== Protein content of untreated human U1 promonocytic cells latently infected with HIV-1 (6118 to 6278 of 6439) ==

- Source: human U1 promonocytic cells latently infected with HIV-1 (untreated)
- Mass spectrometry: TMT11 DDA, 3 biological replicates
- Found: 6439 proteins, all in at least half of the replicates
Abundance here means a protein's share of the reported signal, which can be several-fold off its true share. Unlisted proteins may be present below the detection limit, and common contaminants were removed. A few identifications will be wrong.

{"Gene name": "NFAT5", "Matched species": "Homo sapiens", "Abundance (ppm)": 1.6, "Found in": "3/3"}
{"Gene name": "PIMREG", "Matched species": "Homo sapiens", "Abundance (ppm)": 1.6, "Found in": "3/3"}
{"Gene name": "LZTS2", "Matched species": "Homo sapiens", "Abundance (ppm)": 1.6, "Found in": "3/3"}
{"Gene name": "DFFB", "Matched species": "Homo sapiens", "Abundance (ppm)": 1.6, "Found in": "2/3"}
{"Gene name": "HMGXB4", "Matched species": "Homo sapiens", "Abundance (ppm)": 1.6, "Found in": "2/3"}
{"Gene name": "TMEM167A", "Matched species": "Homo sapiens", "Abundance (ppm)": 1.6, "Found in": "3/3"}
{"Gene name": "PDZD11", "Matched species": "Homo sapiens", "Abundance (ppm)": 1.6, "Found in": "2/3"}
{"Gene name": "JUN", "Matched species": "Homo sapiens", "Abundance (ppm)": 1.5, "Found in": "3/3"}
{"Gene name": "PDE4D", "Matched species": "Homo sapiens", "Abundance (ppm)": 1.5, "Found in": "2/3"}
{"Gene name": "SPATA31H1", "Matched species": "Homo sapiens", "Abundance (ppm)": 1.5, "Found in": "2/3"}
{"Gene name": "LYRM2", "Matched species": "Homo sapiens", "Abundance (ppm)": 1.5, "Found in": "3/3"}
{"Gene name": "ARMCX3", "Matched species": "Homo sapiens", "Abundance (ppm)": 1.5, "Found in": "3/3"}
{"Gene name": "TMEM68", "Matched species": "Homo sapiens", "Abundance (ppm)": 1.5, "Found in": "3/3"}
{"Gene name": "ALKBH4", "Matched species": "Homo sapiens", "Abundance (ppm)": 1.5, "Found in": "3/3"}
{"Gene name": "FCAR", "Matched species": "Homo sapiens", "Abundance (ppm)": 1.5, "Found in": "3/3"}
{"Gene name": "RHOF", "Matched species": "Homo sapiens", "Abundance (ppm)": 1.5, "Found in": "3/3"}
{"Gene name": "SLC19A1", "Matched species": "Homo sapiens", "Abundance (ppm)": 1.5, "Found in": "3/3"}
{"Gene name": "GLCCI1", "Matched species": "Homo sapiens", "Abundance (ppm)": 1.5, "Found in": "2/3"}
{"Gene name": "SLC30A5", "Matched species": "Homo sapiens", "Abundance (ppm)": 1.5, "Found in": "2/3"}
{"Gene name": "DEPDC5", "Matched species": "Homo sapiens", "Abundance (ppm)": 1.5, "Found in": "3/3"}
{"Gene name": "PHF1", "Matched species": "Homo sapiens", "Abundance (ppm)": 1.5, "Found in": "3/3"}
{"Gene name": "MRFAP1", "Matched species": "Homo sapiens", "Abundance (ppm)": 1.5, "Found in": "3/3"}
{"Gene name": "THUMPD2", "Matched species": "Homo sapiens", "Abundance (ppm)": 1.5, "Found in": "3/3"}
{"Gene name": "CEP63", "Matched species": "Homo sapiens", "Abundance (ppm)": 1.5, "Found in": "3/3"}
{"Gene name": "MAP2K6", "Matched species": "Homo sapiens", "Abundance (ppm)": 1.5, "Found in": "3/3"}
{"Gene name": "DAPK1", "Matched species": "Homo sapiens", "Abundance (ppm)": 1.5, "Found in": "2/3"}
{"Gene name": "MAP7", "Matched species": "Homo sapiens", "Abundance (ppm)": 1.5, "Found in": "2/3"}
{"Gene name": "CDKN2B", "Matched species": "Homo sapiens", "Abundance (ppm)": 1.5, "Found in": "3/3"}
{"Gene name": "COPRS", "Matched species": "Homo sapiens", "Abundance (ppm)": 1.5, "Found in": "3/3"}
{"Gene name": "RAD17", "Matched species": "Homo sapiens", "Abundance (ppm)": 1.5, "Found in": "2/3"}
{"Gene name": "KIF27", "Matched species": "Homo sapiens", "Abundance (ppm)": 1.5, "Found in": "3/3"}
{"Gene name": "TBC1D14", "Matched species": "Homo sapiens", "Abundance (ppm)": 1.5, "Found in": "3/3"}
{"Gene name": "PIEZO1", "Matched species": "Homo sapiens", "Abundance (ppm)": 1.5, "Found in": "3/3"}
{"Gene name": "ZNF646", "Matched species": "Homo sapiens", "Abundance (ppm)": 1.4, "Found in": "3/3"}
{"Gene name": "CUL9", "Matched species": "Homo sapiens", "Abundance (ppm)": 1.4, "Found in": "2/3"}
{"Gene name": "HERC5", "Matched species": "Homo sapiens", "Abundance (ppm)": 1.4, "Found in": "3/3"}
{"Gene name": "EAF2", "Matched species": "Homo sapiens", "Abundance (ppm)": 1.4, "Found in": "3/3"}
{"Gene name": "CCNDBP1", "Matched species": "Homo sapiens", "Abundance (ppm)": 1.4, "Found in": "2/3"}
{"Gene name": "CNOT6", "Matched species": "Homo sapiens", "Abundance (ppm)": 1.4, "Found in": "2/3"}
{"Gene name": "SCAI", "Matched species": "Homo sapiens", "Abundance (ppm)": 1.4, "Found in": "2/3"}
{"Gene name": "MTG1", "Matched species": "Homo sapiens", "Abundance (ppm)": 1.4, "Found in": "2/3"}
{"Gene name": "SGO2", "Matched species": "Homo sapiens", "Abundance (ppm)": 1.4, "Found in": "2/3"}
{"Gene name": "PIGO", "Matched species": "Homo sapiens", "Abundance (ppm)": 1.4, "Found in": "2/3"}
{"Gene name": "BRD1", "Matched species": "Homo sapiens", "Abundance (ppm)": 1.4, "Found in": "2/3"}
{"Gene name": "RLIG1", "Matched species": "Homo sapiens", "Abundance (ppm)": 1.4, "Found in": "3/3"}
{"Gene name": "SEMA4A", "Matched species": "Homo sapiens", "Abundance (ppm)": 1.4, "Found in": "3/3"}
{"Gene name": "OGFOD2", "Matched species": "Homo sapiens", "Abundance (ppm)": 1.4, "Found in": "2/3"}
{"Gene name": "CXCR4", "Matched species": "Homo sapiens", "Abundance (ppm)": 1.4, "Found in": "3/3"}
{"Gene name": "DENND11", "Matched species": "Homo sapiens", "Abundance (ppm)": 1.4, "Found in": "3/3"}
{"Gene name": "SLA", "Matched species": "Homo sapiens", "Abundance (ppm)": 1.4, "Found in": "2/3"}
{"Gene name": "L3HYPDH", "Matched species": "Homo sapiens", "Abundance (ppm)": 1.4, "Found in": "3/3"}
{"Gene name": "RAB2B", "Matched species": "Homo sapiens", "Abundance (ppm)": 1.4, "Found in": "3/3"}
{"Gene name": "IKBKE", "Matched species": "Homo sapiens", "Abundance (ppm)": 1.4, "Found in": "3/3"}
{"Gene name": "APBB2", "Matched species": "Homo sapiens", "Abundance (ppm)": 1.4, "Found in": "2/3"}
{"Gene name": "DBN1", "Matched species": "Homo sapiens", "Abundance (ppm)": 1.4, "Found in": "3/3"}
{"Gene name": "SNX16", "Matched species": "Homo sapiens", "Abundance (ppm)": 1.4, "Found in": "2/3"}
{"Gene name": "TNNC2", "Matched species": "Homo sapiens", "Abundance (ppm)": 1.4, "Found in": "3/3"}
{"Gene name": "BNIP2", "Matched species": "Homo sapiens", "Abundance (ppm)": 1.4, "Found in": "3/3"}
{"Gene name": "STX6", "Matched species": "Homo sapiens", "Abundance (ppm)": 1.4, "Found in": "2/3"}
{"Gene name": "POU2F2", "Matched species": "Homo sapiens", "Abundance (ppm)": 1.3, "Found in": "2/3"}
{"Gene name": "env", "Matched species": "Human immunodeficiency virus type 1 group M subtype B", "Abundance (ppm)": 1.3, "Found in": "3/3"}
{"Gene name": "ATP8B4", "Matched species": "Homo sapiens", "Abundance (ppm)": 1.3, "Found in": "2/3"}
{"Gene name": "TMLHE", "Matched species": "Homo sapiens", "Abundance (ppm)": 1.3, "Found in": "2/3"}
{"Gene name": "FMNL3", "Matched species": "Homo sapiens", "Abundance (ppm)": 1.3, "Found in": "3/3"}
{"Gene name": "NCOA1", "Matched species": "Homo sapiens", "Abundance (ppm)": 1.3, "Found in": "3/3"}
{"Gene name": "PPIP5K1", "Matched species": "Homo sapiens", "Abundance (ppm)": 1.3, "Found in": "2/3"}
{"Gene name": "HEATR6", "Matched species": "Homo sapiens", "Abundance (ppm)": 1.3, "Found in": "3/3"}
{"Gene name": "SMPD2", "Matched species": "Homo sapiens", "Abundance (ppm)": 1.3, "Found in": "3/3"}
{"Gene name": "TMEM223", "Matched species": "Homo sapiens", "Abundance (ppm)": 1.3, "Found in": "2/3"}
{"Gene name": "ABLIM1", "Matched species": "Homo sapiens", "Abundance (ppm)": 1.3, "Found in": "2/3"}
{"Gene name": "CLEC12A", "Matched species": "Homo sapiens", "Abundance (ppm)": 1.3, "Found in": "3/3"}
{"Gene name": "OTUD7B", "Matched species": "Homo sapiens", "Abundance (ppm)": 1.3, "Found in": "2/3"}
{"Gene name": "SLC26A6", "Matched species": "Homo sapiens", "Abundance (ppm)": 1.3, "Found in": "3/3"}
{"Gene name": "TNRC6A", "Matched species": "Homo sapiens", "Abundance (ppm)": 1.3, "Found in": "2/3"}
{"Gene name": "OSBPL5", "Matched species": "Homo sapiens", "Abundance (ppm)": 1.3, "Found in": "2/3"}
{"Gene name": "ZNF22", "Matched species": "Homo sapiens", "Abundance (ppm)": 1.3, "Found in": "2/3"}
{"Gene name": "STMN3", "Matched species": "Homo sapiens", "Abundance (ppm)": 1.3, "Found in": "2/3"}
{"Gene name": "GPSM2", "Matched species": "Homo sapiens", "Abundance (ppm)": 1.3, "Found in": "2/3"}
{"Gene name": "MYO1C", "Matched species": "Homo sapiens", "Abundance (ppm)": 1.3, "Found in": "3/3"}
{"Gene name": "AK5", "Matched species": "Homo sapiens", "Abundance (ppm)": 1.3, "Found in": "2/3"}
{"Gene name": "gag", "Matched species": "Human immunodeficiency virus type 1 group M subtype B", "Abundance (ppm)": 1.3, "Found in": "3/3"}
{"Gene name": "POLR3G", "Matched species": "Homo sapiens", "Abundance (ppm)": 1.3, "Found in": "2/3"}
{"Gene name": "PPFIA3", "Matched species": "Homo sapiens", "Abundance (ppm)": 1.3, "Found in": "2/3"}
{"Gene name": "CTDSP1", "Matched species": "Homo sapiens", "Abundance (ppm)": 1.3, "Found in": "2/3"}
{"Gene name": "NSUN5P2", "Matched species": "Homo sapiens", "Abundance (ppm)": 1.3, "Found in": "2/3"}
{"Gene name": "ASXL3", "Matched species": "Homo sapiens", "Abundance (ppm)": 1.3, "Found in": "3/3"}
{"Gene name": "TRIT1", "Matched species": "Homo sapiens", "Abundance (ppm)": 1.2, "Found in": "3/3"}
{"Gene name": "RELB", "Matched species": "Homo sapiens", "Abundance (ppm)": 1.2, "Found in": "2/3"}
{"Gene name": "PHAF1", "Matched species": "Homo sapiens", "Abundance (ppm)": 1.2, "Found in": "2/3"}
{"Gene name": "TADA3", "Matched species": "Homo sapiens", "Abundance (ppm)": 1.2, "Found in": "3/3"}
{"Gene name": "DPCD", "Matched species": "Homo sapiens", "Abundance (ppm)": 1.2, "Found in": "2/3"}
{"Gene name": "C18orf32", "Matched species": "Homo sapiens", "Abundance (ppm)": 1.2, "Found in": "2/3"}
{"Gene name": "SUPT20H", "Matched species": "Homo sapiens", "Abundance (ppm)": 1.2, "Found in": "3/3"}
{"Gene name": "TNK2", "Matched species": "Homo sapiens", "Abundance (ppm)": 1.2, "Found in": "2/3"}
{"Gene name": "NFATC2", "Matched species": "Homo sapiens", "Abundance (ppm)": 1.2, "Found in": "2/3"}
{"Gene name": "CLEC16A", "Matched species": "Homo sapiens", "Abundance (ppm)": 1.2, "Found in": "3/3"}
{"Gene name": "ITGAX", "Matched species": "Homo sapiens", "Abundance (ppm)": 1.2, "Found in": "2/3"}
{"Gene name": "CLIC5", "Matched species": "Homo sapiens", "Abundance (ppm)": 1.2, "Found in": "3/3"}
{"Gene name": "ACTR6", "Matched species": "Homo sapiens", "Abundance (ppm)": 1.2, "Found in": "2/3"}
{"Gene name": "PPT2", "Matched species": "Homo sapiens", "Abundance (ppm)": 1.2, "Found in": "3/3"}
{"Gene name": "MAPK12", "Matched species": "Homo sapiens", "Abundance (ppm)": 1.2, "Found in": "2/3"}
{"Gene name": "ZNG1B", "Matched species": "Homo sapiens", "Abundance (ppm)": 1.2, "Found in": "3/3"}
{"Gene name": "PIK3C2B", "Matched species": "Homo sapiens", "Abundance (ppm)": 1.2, "Found in": "3/3"}
{"Gene name": "SIGLEC12", "Matched species": "Homo sapiens", "Abundance (ppm)": 1.2, "Found in": "2/3"}
{"Gene name": "ANAPC10", "Matched species": "Homo sapiens", "Abundance (ppm)": 1.2, "Found in": "2/3"}
{"Gene name": "TRIM14", "Matched species": "Homo sapiens", "Abundance (ppm)": 1.2, "Found in": "3/3"}
{"Gene name": "NRP1", "Matched species": "Homo sapiens", "Abundance (ppm)": 1.2, "Found in": "3/3"}
{"Gene name": "CCNL1", "Matched species": "Homo sapiens", "Abundance (ppm)": 1.2, "Found in": "3/3"}
{"Gene name": "HMX3", "Matched species": "Homo sapiens", "Abundance (ppm)": 1.2, "Found in": "3/3"}
{"Gene name": "ADGRA2", "Matched species": "Homo sapiens", "Abundance (ppm)": 1.2, "Found in": "3/3"}
{"Gene name": "AKNA", "Matched species": "Homo sapiens", "Abundance (ppm)": 1.2, "Found in": "3/3"}
{"Gene name": "MBNL3", "Matched species": "Homo sapiens", "Abundance (ppm)": 1.2, "Found in": "2/3"}
{"Gene name": "FEM1B", "Matched species": "Homo sapiens", "Abundance (ppm)": 1.2, "Found in": "2/3"}
{"Gene name": "NLRC3", "Matched species": "Homo sapiens", "Abundance (ppm)": 1.2, "Found in": "3/3"}
{"Gene name": "NOMO2", "Matched species": "Homo sapiens", "Abundance (ppm)": 1.2, "Found in": "2/3"}
{"Gene name": "PDE4DIP", "Matched species": "Homo sapiens", "Abundance (ppm)": 1.2, "Found in": "2/3"}
{"Gene name": "ANKRD39", "Matched species": "Homo sapiens", "Abundance (ppm)": 1.2, "Found in": "3/3"}
{"Gene name": "TTC21B", "Matched species": "Homo sapiens", "Abundance (ppm)": 1.2, "Found in": "3/3"}
{"Gene name": "CASK", "Matched species": "Homo sapiens", "Abundance (ppm)": 1.2, "Found in": "3/3"}
{"Gene name": "SLC29A3", "Matched species": "Homo sapiens", "Abundance (ppm)": 1.1, "Found in": "2/3"}
{"Gene name": "POLR3GL", "Matched species": "Homo sapiens", "Abundance (ppm)": 1.1, "Found in": "3/3"}
{"Gene name": "DGKG", "Matched species": "Homo sapiens", "Abundance (ppm)": 1.1, "Found in": "2/3"}
{"Gene name": "KCNAB1", "Matched species": "Homo sapiens", "Abundance (ppm)": 1.1, "Found in": "3/3"}
{"Gene name": "NAA80", "Matched species": "Homo sapiens", "Abundance (ppm)": 1.1, "Found in": "2/3"}
{"Gene name": "CCNT2", "Matched species": "Homo sapiens", "Abundance (ppm)": 1.1, "Found in": "2/3"}
{"Gene name": "MCL1", "Matched species": "Homo sapiens", "Abundance (ppm)": 1.1, "Found in": "2/3"}
{"Gene name": "PRSS3", "Matched species": "Homo sapiens", "Abundance (ppm)": 1.1, "Found in": "2/3"}
{"Gene name": "KANSL1", "Matched species": "Homo sapiens", "Abundance (ppm)": 1.1, "Found in": "2/3"}
{"Gene name": "SLC27A3", "Matched species": "Homo sapiens", "Abundance (ppm)": 1.1, "Found in": "3/3"}
{"Gene name": "FBXO46", "Matched species": "Homo sapiens", "Abundance (ppm)": 1.1, "Found in": "2/3"}
{"Gene name": "TRAF1", "Matched species": "Homo sapiens", "Abundance (ppm)": 1.1, "Found in": "3/3"}
{"Gene name": "ZNF800", "Matched species": "Homo sapiens", "Abundance (ppm)": 1.1, "Found in": "2/3"}
{"Gene name": "TMCO4", "Matched species": "Homo sapiens", "Abundance (ppm)": 1.1, "Found in": "3/3"}
{"Gene name": "ITFG2", "Matched species": "Homo sapiens", "Abundance (ppm)": 1.1, "Found in": "3/3"}
{"Gene name": "PPL", "Matched species": "Homo sapiens", "Abundance (ppm)": 1.1, "Found in": "2/3"}
{"Gene name": "ATG101", "Matched species": "Homo sapiens", "Abundance (ppm)": 1.1, "Found in": "3/3"}
{"Gene name": "ZFYVE26", "Matched species": "Homo sapiens", "Abundance (ppm)": 1.1, "Found in": "3/3"}
{"Gene name": "MOCS2", "Matched species": "Homo sapiens", "Abundance (ppm)": 1.1, "Found in": "2/3"}
{"Gene name": "C1orf21", "Matched species": "Homo sapiens", "Abundance (ppm)": 1.1, "Found in": "3/3"}
{"Gene name": "EEF1AKMT1", "Matched species": "Homo sapiens", "Abundance (ppm)": 1.1, "Found in": "3/3"}
{"Gene name": "SESN2", "Matched species": "Homo sapiens", "Abundance (ppm)": 1.1, "Found in": "2/3"}
{"Gene name": "HDAC5", "Matched species": "Homo sapiens", "Abundance (ppm)": 1.1, "Found in": "2/3"}
{"Gene name": "HIDE1", "Matched species": "Homo sapiens", "Abundance (ppm)": 1.1, "Found in": "2/3"}
{"Gene name": "SH3BP5L", "Matched species": "Homo sapiens", "Abundance (ppm)": 1.1, "Found in": "3/3"}
{"Gene name": "SLC9A6", "Matched species": "Homo sapiens", "Abundance (ppm)": 1.1, "Found in": "3/3"}
{"Gene name": "TTC17", "Matched species": "Homo sapiens", "Abundance (ppm)": 1.1, "Found in": "2/3"}
{"Gene name": "MGLL", "Matched species": "Homo sapiens", "Abundance (ppm)": 1.1, "Found in": "2/3"}
{"Gene name": "RBKS", "Matched species": "Homo sapiens", "Abundance (ppm)": 1.1, "Found in": "2/3"}
{"Gene name": "TCF19", "Matched species": "Homo sapiens", "Abundance (ppm)": 1.1, "Found in": "3/3"}
{"Gene name": "PSTPIP2", "Matched species": "Homo sapiens", "Abundance (ppm)": 1, "Found in": "3/3"}
{"Gene name": "USP40", "Matched species": "Homo sapiens", "Abundance (ppm)": 1, "Found in": "3/3"}
{"Gene name": "CES3", "Matched species": "Homo sapiens", "Abundance (ppm)": 1, "Found in": "2/3"}
{"Gene name": "PXMP2", "Matched species": "Homo sapiens", "Abundance (ppm)": 1, "Found in": "2/3"}
{"Gene name": "TYK2", "Matched species": "Homo sapiens", "Abundance (ppm)": 1, "Found in": "2/3"}
{"Gene name": "EIF1B", "Matched species": "Homo sapiens", "Abundance (ppm)": 1, "Found in": "3/3"}
{"Gene name": "GET1", "Matched species": "Homo sapiens", "Abundance (ppm)": 1, "Found in": "3/3"}
{"Gene name": "LMCD1", "Matched species": "Homo sapiens", "Abundance (ppm)": 1, "Found in": "2/3"}
{"Gene name": "RIBC2", "Matched species": "Homo sapiens", "Abundance (ppm)": 1, "Found in": "2/3"}
{"Gene name": "R3HCC1L", "Matched species": "Homo sapiens", "Abundance (ppm)": 1, "Found in": "2/3"}
{"Gene name": "TYSND1", "Matched species": "Homo sapiens", "Abundance (ppm)": 1, "Found in": "2/3"}
{"Gene name": "RBBP8", "Matched species": "Homo sapiens", "Abundance (ppm)": 1, "Found in": "2/3"}